YPR022C (Zinc finger protein YPR022C), Saccharomyces cerevisiae [Q12139]

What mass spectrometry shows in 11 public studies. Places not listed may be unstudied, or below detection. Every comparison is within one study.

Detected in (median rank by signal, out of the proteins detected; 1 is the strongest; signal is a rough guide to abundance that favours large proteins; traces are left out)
- cultured cells	#2700 of 4400 (6 studies, 2000 to 3900)

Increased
- oleate vs glucose as carbon source [whole cells of Saccharomyces cerevisiae strain BY4741]: 4x (n=4)

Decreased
- nitrogen limitation (C/N 50) vs carbon limitation [Saccharomyces cerevisiae chemostat cultures at dilution rate 0.2 per hour]: 1.5x (n=2)
- nitrogen limitation (C/N 115) vs carbon limitation [Saccharomyces cerevisiae chemostat cultures at dilution rate 0.2 per hour]: 1.9x (n=2)
- ubc4 deletion vs wild type [exponentially growing Saccharomyces cerevisiae W303 cells in YEPD medium at 25 °C]: 1.4x (n=3)

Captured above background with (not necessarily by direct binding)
- telomeric DNA bait vs control DNA bait pull-down [pull-downs with DNA baits from soluble protein extracts of wild-type Saccharomyces cerevisiae cells]: 120x (n=4)

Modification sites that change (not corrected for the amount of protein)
- S20 phosphorylation (Q12139): nocodazole mitotic arrest (90 min) vs early S-phase (30 min) after release from G1 [W303 Saccharomyces cerevisiae cells synchronized in G1 with alpha factor and released]: 1.6x higher (n=3)
- S20 phosphorylation (Q12139): starvation vs exponential growth [Saccharomyces cerevisiae BY4741 cells]: quantified only in Exponential (n=2)
- S441 phosphorylation (Q12139): starvation vs exponential growth [Saccharomyces cerevisiae BY4741 cells]: 1.9x higher (n=2)
- S450 phosphorylation (Q12139): rapamycin for 1 h vs untreated, in npr1 deletion cells [Saccharomyces cerevisiae cells grown in synthetic dextrose complete medium]: 2x lower (n=3)